PINc domain-containing protein (SMG5) in Gallus gallus

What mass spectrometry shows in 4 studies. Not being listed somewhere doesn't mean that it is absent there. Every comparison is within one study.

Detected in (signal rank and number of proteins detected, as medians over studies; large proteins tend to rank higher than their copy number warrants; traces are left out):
- bursa of Fabricius (Gallus gallus with Reticuloendotheliosis virus): rank 3100 of 5600 (1 study)
- chondrogenic micromass culture: rank 3200 of 5900 (1 study)
- midbrain: rank 3400 of 5800 (1 study)
- DT40 cells: rank 4000 of 6100 (1 study)

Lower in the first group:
- chondrogenic micromass cultures from chicken embryonic limb bud chondroprogenitor cells | day 15 vs day 1 of chondrogenic culture | 2.4x (n=3)
- chondrogenic micromass cultures from chicken embryonic limb bud chondroprogenitor cells | day 6 vs day 1 of chondrogenic culture | 1.6x (n=3)